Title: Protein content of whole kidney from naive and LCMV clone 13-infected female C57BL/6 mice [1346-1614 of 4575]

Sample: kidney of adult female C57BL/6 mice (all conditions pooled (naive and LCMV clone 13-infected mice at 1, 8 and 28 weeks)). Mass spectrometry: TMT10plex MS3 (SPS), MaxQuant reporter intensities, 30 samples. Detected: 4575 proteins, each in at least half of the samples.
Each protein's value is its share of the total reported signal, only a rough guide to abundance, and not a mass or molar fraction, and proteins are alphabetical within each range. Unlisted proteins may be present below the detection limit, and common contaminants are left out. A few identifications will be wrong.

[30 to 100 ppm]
ATP-binding cassette sub-family C member 3 (Abcc3) [B2RX12]; sn-1-specific diacylglycerol lipase ABHD11 (Abhd11) [Q8K4F5]; Long-chain-fatty-acid--CoA ligase 5 (Acsl5) [Q8JZR0]; Alpha-centractin (Actr1a) [P61164]; Beta-centractin (Actr1b) [Q8R5C5]; Afadin (Afdn) [Q9QZQ1]; Acylglycerol kinase, mitochondrial (Agk) [Q9ESW4]; S-adenosylhomocysteine hydrolase-like protein 1 (Ahcyl1) [Q80SW1]; Aminoacyl tRNA synthase complex-interacting multifunctional protein 1 (Aimp1) [P31230]; Aldo-keto reductase family 1 member C13 (Akr1c13) [Q8VC28]; 1,5-anhydro-D-fructose reductase (Akr1e2) [Q9DCT1]; THO complex subunit 4 (Alyref/Alyref2) [O08583]; Protein amnionless (Amn) [Q99JB7]; DNA repair nuclease/redox regulator APEX1 (Apex1) [P28352]; Apoptosis inhibitor 5 (Api5) [O35841]; Apolipoprotein E (Apoe) [P08226]; Brefeldin A-inhibited guanine nucleotide-exchange protein 1 (Arfgef1) [G3X9K3]; Acid ceramidase (Asah1) [Q9WV54]; Aspartate dehydrogenase domain-containing protein (Aspdh) [Q9DCQ2]; Phospholipid-transporting ATPase IH (Atp11a) [P98197]; Endoplasmic reticulum transmembrane helix translocase (Atp13a1) [Q9EPE9]; Sodium/potassium-transporting ATPase subunit alpha-4 (Atp1a4) [Q9WV27]; ATP synthase F(0) complex subunit k, mitochondrial (Atp5mk) [Q78IK2]; Bisphosphoglycerate mutase (Bpgm) [P15327]; Carbonic anhydrase 1 (Ca1) [P13634]; Calcyclin-binding protein (Cacybp) [Q9CXW3]; Calpain small subunit 1 (Capns1) [O88456].
PAT complex subunit CCDC47 (Ccdc47) [Q9D024]; Coiled-coil domain-containing protein 93 (Ccdc93) [Q7TQK5]; CD2-associated protein (Cd2ap) [Q9JLQ0]; Serine/threonine-protein kinase MRCK beta (Cdc42bpb) [Q7TT50]; Cofilin-2 (Cfl2) [P45591]; MICOS complex subunit Mic25 (Chchd6) [Q91VN4]; Chromodomain-helicase-DNA-binding protein 4 (Chd4) [Q6PDQ2]; Clusterin (Clu) [Q06890]; Protein canopy homolog 2 (Cnpy2) [Q9QXT0]; Bifunctional coenzyme A synthase (Coasy) [Q9DBL7]; Collagen alpha-1(XII) chain (Col12a1) [Q60847]; Collagen alpha-1(I) chain (Col1a1) [P11087]; COP9 signalosome complex subunit 2 (Cops2) [P61202]; COP9 signalosome complex subunit 4 (Cops4) [O88544]; 2-methoxy-6-polyprenyl-1,4-benzoquinol methylase, mitochondrial (Coq5) [Q9CXI0]; Atypical kinase COQ8A, mitochondrial (Coq8a) [Q60936]; Carboxypeptidase M (Cpm) [Q80V42]; Copine-3 (Cpne3) [Q8BT60]; Oxygen-dependent coproporphyrinogen-III oxidase, mitochondrial (Cpox) [P36552]; Serine/threonine-protein phosphatase CPPED1 (Cpped1) [Q8BFS6]; Carnitine O-palmitoyltransferase 1, muscle isoform (Cpt1b) [Q924X2]; Cysteine-rich protein 2 (Crip2) [Q9DCT8]; Adapter molecule crk (Crk) [Q64010]; Casein kinase II subunit alpha (Csnk2a1) [Q60737]; Lysosomal protective protein (Ctsa) [P16675]; Cullin-5 (Cul5) [Q9D5V5]; Cytochrome P450 4A10 (Cyp4a10) [O88833].
Dystroglycan 1 (Dag1) [Q62165]; Small ribosomal subunit protein mS29 (Dap3) [Q9ER88]; Probable ATP-dependent RNA helicase DDX6 (Ddx6) [P54823]; Protein DEK (Dek) [Q7TNV0]; Density-regulated protein (Denr) [Q9CQJ6]; DnaJ homolog subfamily B member 11 (Dnajb11) [Q99KV1]; DnaJ homolog subfamily C member 11 (Dnajc11) [Q5U458]; DnaJ homolog subfamily C member 5 (Dnajc5) [P60904]; DnaJ homolog subfamily C member 8 (Dnajc8) [Q6NZB0]; Dedicator of cytokinesis protein 1 (Dock1) [Q8BUR4]; Dynein light chain 2, cytoplasmic (Dynll2) [Q9D0M5]; Selenocysteine-specific elongation factor (Eefsec) [Q9JHW4]; EF-hand domain-containing protein D2 (Efhd2) [Q9D8Y0]; Pro-epidermal growth factor (Egf) [P01132]; Eukaryotic translation initiation factor 2A (Eif2a) [Q8BJW6]; Eukaryotic translation initiation factor 3 subunit D (Eif3d) [O70194]; Eukaryotic initiation factor 4A-III (Eif4a3) [Q91VC3]; Eukaryotic translation initiation factor 4B (Eif4b) [Q8BGD9]; Eukaryotic translation initiation factor 4 gamma 2 (Eif4g2) [Q62448]; Eukaryotic translation initiation factor 5 (Eif5) [P59325]; ELAV-like protein 1 (Elavl1) [P70372]; ER membrane protein complex subunit 1 (Emc1) [Q8C7X2]; Echinoderm microtubule-associated protein-like 2 (Eml2) [Q7TNG5]; Epidermal growth factor receptor kinase substrate 8-like protein 2 (Eps8l2) [Q99K30]; Endoplasmic reticulum aminopeptidase 1 (Erap1) [Q9EQH2]; Enhancer of rudimentary homolog (Erh) [P84089]; Endoplasmic reticulum resident protein 29 (Erp29) [P57759].
Eukaryotic peptide chain release factor subunit 1 (Etf1) [Q8BWY3]; RNA-binding protein EWS (Ewsr1) [Q61545]; Exocyst complex component 4 (Exoc4) [O35382]; Prothrombin (F2) [P19221]; FERM, ARHGEF and pleckstrin domain-containing protein 1 (Farp1) [F8VPU2]; Mitochondrial fission 1 protein (Fis1) [Q9CQ92]; Peptidyl-prolyl cis-trans isomerase FKBP5 (Fkbp5) [Q64378]; Dimethylaniline monooxygenase [N-oxide-forming] 4 (Fmo4) [Q8VHG0]; RNA-binding protein FXR1 (Fxr1) [Q61584]; Polypeptide N-acetylgalactosaminyltransferase 11 (Galnt11) [Q921L8]; Trifunctional purine biosynthetic protein adenosine-3 (Gart) [Q64737]; 1,4-alpha-glucan-branching enzyme (Gbe1) [Q9D6Y9]; Glutamine--fructose-6-phosphate aminotransferase [isomerizing] 1 (Gfpt1) [P47856]; Growth hormone-inducible transmembrane protein (Ghitm) [Q91VC9]; Beta-galactosidase (Glb1) [P23780]; Glutaredoxin-1 (Glrx) [Q9QUH0]; Glycerate kinase (Glyctk) [Q8QZY2]; GMP synthase [glutamine-hydrolyzing] (Gmps) [Q3THK7]; Guanine nucleotide-binding protein G(i) subunit alpha-3 (Gnai3) [Q9DC51]; N-acetylglucosamine-6-sulfatase (Gns) [Q8BFR4]; Golgi reassembly-stacking protein 2 (Gorasp2) [Q99JX3]; GrpE protein homolog 1, mitochondrial (Grpel1) [Q99LP6]; Histone H1.1 (H1-1) [P43275]; H-2 class I histocompatibility antigen, D-B alpha chain (H2-D1) [P01899]; GDH/6PGL endoplasmic bifunctional protein (H6pd) [Q8CFX1]; Host cell factor 1 (Hcfc1) [Q61191]; Haloacid dehalogenase-like hydrolase domain-containing protein 2 (Hdhd2) [Q3UGR5].
Beta-hexosaminidase subunit beta (Hexb) [P20060]; Huntingtin-interacting protein 1-related protein (Hip1r) [Q9JKY5]; Signal peptide peptidase (Hm13) [Q9D8V0]; Heterogeneous nuclear ribonucleoprotein U-like protein 1 (Hnrnpul1) [Q8VDM6]; Hypoxanthine-guanine phosphoribosyltransferase (Hprt1) [P00493]; Estradiol 17-beta-dehydrogenase 11 (Hsd17b11) [Q9EQ06]; Very-long-chain 3-oxoacyl-CoA reductase (Hsd17b12) [O70503]; (3R)-3-hydroxyacyl-CoA dehydrogenase (Hsd17b8) [P50171]; Heat shock protein beta-1 (Hspb1) [P14602]; Intercellular adhesion molecule 1 (Icam1) [P13597]; Antiviral innate immune response effector IFIT1 (Ifit1) [Q64282]; Immunoglobulin heavy constant gamma 2B (Ighg2b) [P01867]; Interleukin enhancer-binding factor 2 (Ilf2) [Q9CXY6]; Interleukin enhancer-binding factor 3 (Ilf3) [Q9Z1X4]; Importin-5 (Ipo5) [Q8BKC5]; Iron-sulfur cluster assembly enzyme ISCU (Iscu) [Q9D7P6]; IST1 homolog (Ist1) [Q9CX00]; Integrin alpha-V (Itgav) [P43406]; Inter-alpha-trypsin inhibitor heavy chain H1 (Itih1) [Q61702]; Inositol 1,4,5-trisphosphate-gated calcium channel ITPR2 (Itpr2) [Q9Z329]; BTB/POZ domain-containing protein KCTD12 (Kctd12) [Q6WVG3]; Kinesin light chain 4 (Klc4) [Q9DBS5]; Kallikrein-1 (Klk1) [P15947]; Kynureninase (Kynu) [Q9CXF0]; Leucine--tRNA ligase, cytoplasmic (Lars1) [Q8BMJ2]; Delta(14)-sterol reductase LBR (Lbr) [Q3U9G9]; Lipase maturation factor 1 (Lmf1) [Q3U3R4].
Lipoma-preferred partner homolog (Lpp) [Q8BFW7]; Cation-dependent mannose-6-phosphate receptor (M6pr) [P24668]; Amine oxidase [flavin-containing] B (Maob) [Q8BW75]; Microtubule-associated protein 4 (Map4) [P27546]; Microtubule-associated protein RP/EB family member 1 (Mapre1) [Q61166]; Methylmalonyl-CoA epimerase, mitochondrial (Mcee) [Q9D1I5]; NADP-dependent malic enzyme, mitochondrial (Me3) [Q8BMF3]; LRP chaperone MESD (Mesd) [Q9ERE7]; Malonyl-CoA decarboxylase, mitochondrial (Mlycd) [Q99J39]; Mannose-6-phosphate isomerase (Mpi) [Q924M7]; Myosin phosphatase Rho-interacting protein (Mprip) [P97434]; Large ribosomal subunit protein uL1m (Mrpl1) [Q99N96]; Small ribosomal subunit protein mS22 (Mrps22) [Q9CXW2]; Mitochondrial carrier homolog 1 (Mtch1) [Q791T5]; NADH-ubiquinone oxidoreductase chain 4 (Mtnd4) [P03911]; Major urinary protein 2 (Mup2) [P11589]; N-acetyl-D-glucosamine kinase (Nagk) [Q9QZ08]; Nucleosome assembly protein 1-like 1 (Nap1l1) [P28656]; BOS complex subunit NCLN (Ncln) [Q8VCM8]; NADH dehydrogenase [ubiquinone] 1 alpha subcomplex subunit 2 (Ndufa2) [Q9CQ75]; Complex I intermediate-associated protein 30, mitochondrial (Ndufaf1) [Q9CWX2]; E3 ubiquitin-protein ligase NEDD4 (Nedd4) [P46935]; Neurolysin, mitochondrial (Nln) [Q91YP2]; Nicotinamide/nicotinic acid mononucleotide adenylyltransferase 3 (Nmnat3) [Q99JR6]; Nucleolar protein 56 (Nop56) [Q9D6Z1]; Ribosyldihydronicotinamide dehydrogenase [quinone] (Nqo2) [Q9JI75]; Nuclear ubiquitous casein and cyclin-dependent kinase substrate 1 (Nucks1) [Q80XU3].
Nuclear RNA export factor 1 (Nxf1) [Q99JX7]; Ig gamma-3 chain C region (P03987); Platelet-activating factor acetylhydrolase 2, cytoplasmic (Pafah2) [Q8VDG7]; Poly [ADP-ribose] polymerase 1 (Parp1) [P11103]; Phenazine biosynthesis-like domain-containing protein 2 (Pbld2) [Q9CXN7]; Poly(rC)-binding protein 1 (Pcbp1) [P60335]; Protein-L-isoaspartate(D-aspartate) O-methyltransferase (Pcmt1) [P23506]; ATP-dependent 6-phosphofructokinase, liver type (Pfkl) [P12382]; 6-phosphogluconolactonase (Pgls) [Q9CQ60]; Membrane-associated progesterone receptor component 1 (Pgrmc1) [O55022]; D-3-phosphoglycerate dehydrogenase (Phgdh) [Q61753]; Phosphatidylinositol 4,5-bisphosphate 3-kinase catalytic subunit alpha isoform (Pik3ca) [P42337]; Pyruvate kinase PKLR (Pklr) [P53657]; Phosphomannomutase 2 (Pmm2) [Q9Z2M7]; Mitochondrial-processing peptidase subunit alpha (Pmpca) [Q9DC61]; Mitochondrial-processing peptidase subunit beta (Pmpcb) [Q9CXT8]; Phosphopantothenate--cysteine ligase (Ppcs) [Q8VDG5]; Peptidyl-prolyl cis-trans isomerase C (Ppic) [P30412]; Protein phosphatase 1A (Ppm1a) [P49443]; Protein phosphatase 1 regulatory subunit 12A (Ppp1r12a) [Q9DBR7]; Serine/threonine-protein phosphatase 2A 55 kDa regulatory subunit B alpha isoform (Ppp2r2a) [Q6P1F6]; Serine/threonine-protein phosphatase 5 (Ppp5c) [Q60676]; Serine/threonine-protein phosphatase 6 catalytic subunit (Ppp6c) [Q9CQR6]; Palmitoyl-protein thioesterase 1 (Ppt1) [O88531]; Guanine nucleotide-exchange factor SEC12 (Preb) [Q9WUQ2]; Prolargin (Prelp) [Q9JK53]; 5'-AMP-activated protein kinase subunit gamma-1 (Prkag1) [O54950].
Proteasome subunit alpha type-2 (Psma2) [P49722]; Proteasome subunit beta type-3 (Psmb3) [Q9R1P1]; Proteasome subunit beta type-4 (Psmb4) [P99026]; 26S proteasome non-ATPase regulatory subunit 12 (Psmd12) [Q9D8W5]; 26S proteasome non-ATPase regulatory subunit 7 (Psmd7) [P26516]; Prostaglandin E synthase 3 (Ptges3) [Q9R0Q7]; Prostaglandin reductase-3 (Ptgr3) [Q8BGC4]; Receptor-type tyrosine-protein phosphatase kappa (Ptprk) [P35822]; Paxillin (Pxn) [Q8VI36]; Nicotinate-nucleotide pyrophosphorylase [carboxylating] (Qprt) [Q91X91]; UV excision repair protein RAD23 homolog B (Rad23b) [P54728]; RNA-binding protein Raly (Raly) [Q64012]; Histone-binding protein RBBP4 (Rbbp4) [Q60972]; RNA-binding motif protein, X chromosome (Rbmx/Rbmxl1) [Q9WV02]; Receptor expression-enhancing protein 5 (Reep5) [Q60870]; Renin-1 (Ren1/Ren2) [P06281]; Mitochondrial Rho GTPase 1 (Rhot1) [Q8BG51]; Large ribosomal subunit protein eL22 (Rpl22) [P67984]; Large ribosomal subunit protein eL30 (Rpl30) [P62889]; Large ribosomal subunit protein uL29 (Rpl35) [Q6ZWV7]; Small ribosomal subunit protein uS19 (Rps15) [P62843]; Small ribosomal subunit protein eS21 (Rps21) [Q9CQR2]; Small ribosomal subunit protein eS28 (Rps28) [P62858]; Small ribosomal subunit protein uS7 (Rps5) [P97461]; Ribosomal protein S6 kinase alpha-3 (Rps6ka3) [P18654]; Reticulon-3 (Rtn3) [Q9ES97]; RNA transcription, translation and transport factor protein (RTRAF) [Q9CQE8].
RuvB-like 1 (Ruvbl1) [P60122]; Ribosome maturation protein SBDS (Sbds) [P70122]; Protein transport protein Sec23A (Sec23a) [Q01405]; Translocation protein SEC62 (Sec62) [Q8BU14]; O-phosphoseryl-tRNA(Sec) selenium transferase (Sepsecs) [Q6P6M7]; Septin-9 (Septin9) [Q80UG5]; Splicing factor 3A subunit 3 (Sf3a3) [Q9D554]; Splicing factor 3B subunit 1 (Sf3b1) [Q99NB9]; Small glutamine-rich tetratricopeptide repeat-containing protein alpha (Sgta) [Q8BJU0]; Ileal sodium/bile acid cotransporter (Slc10a2) [P70172]; Solute carrier family 22 member 13 (Slc22a13) [Q6A4L0]; Acetyl-coenzyme A transporter 1 (Slc33a1) [Q99J27]; Multidrug and toxin extrusion protein 1 (Slc47a1) [Q8K0H1]; Solute carrier family 22 member 18 (Slc67a1) [Q78KK3]; Sodium-dependent neutral amino acid transporter B(0)AT1 (Slc6a19) [Q9D687]; Sodium/calcium exchanger 1 (Slc8a1) [P70414]; Solute carrier organic anion transporter family member 1A6 (Slco1a6) [Q99J94]; SWI/SNF-related matrix-associated actin-dependent regulator of chromatin subfamily A member 5 (Smarca5) [Q91ZW3]; Synaptosomal-associated protein 23 (Snap23) [O09044]; Small nuclear ribonucleoprotein Sm D2 (Snrpd2) [P62317]; Small nuclear ribonucleoprotein Sm D3 (Snrpd3) [P62320]; Sorting nexin-9 (Snx9) [Q91VH2]; Sorbin and SH3 domain-containing protein 1 (Sorbs1) [Q62417]; Sorbin and SH3 domain-containing protein 2 (Sorbs2) [Q3UTJ2]; Sorcin (Sri) [Q6P069]; Signal recognition particle subunit SRP68 (Srp68) [Q8BMA6]; START domain-containing protein 10 (Stard10) [Q9JMD3].
Serine/threonine-protein kinase 24 (Stk24/Stk26) [Q99KH8]; Syntaxin-7 (Stx7) [O70439]; Syntaxin-binding protein 3 (Stxbp3) [Q60770]; Protein SGT1 homolog (Sugt1) [Q9CX34]; Tapasin (Tapbp) [Q9R233]; Transmembrane emp24 domain-containing protein 2 (Tmed2) [Q9R0Q3]; Transmembrane protein 19 (Tmem19) [Q91W52]; Transmembrane and immunoglobulin domain-containing protein 1 (Tmigd1) [Q9D7L8]; Tumor necrosis factor alpha-induced protein 8 (Tnfaip8) [Q921Z5]; Tensin-3 (Tns3) [Q5SSZ5]; Torsin-1A-interacting protein 1 (Tor1aip1) [Q921T2]; Tumor protein D54 (Tpd52l2) [Q9CYZ2]; Trafficking protein particle complex subunit 3 (Trappc3) [O55013]; Transcription intermediary factor 1-beta (Trim28) [Q62318]; Tubulin alpha-1C chain (Tuba1c/Tuba8) [P68373]; Thioredoxin domain-containing protein 17 (Txndc17) [Q9CQM5]; Thioredoxin reductase 2, mitochondrial (Txnrd2) [Q9JLT4]; Ubiquitin-conjugating enzyme E2 variant 2 (Ube2v2) [Q9D2M8]; Ubiquitin carboxyl-terminal hydrolase isozyme L3 (Uchl3) [Q9JKB1]; Uroporphyrinogen decarboxylase (Urod) [P70697]; Ubiquitin carboxyl-terminal hydrolase 14 (Usp14) [Q9JMA1]; Ubiquitin carboxyl-terminal hydrolase 24 (Usp24) [B1AY13]; VPS35 endosomal protein-sorting factor-like (Vps35l) [Q8BWQ6]; Tyrosine-protein kinase Yes (Yes1) [Q04736]; Synaptobrevin homolog YKT6 (Ykt6) [Q9CQW1]; ATP-dependent zinc metalloprotease YME1L1 (Yme1l1) [O88967].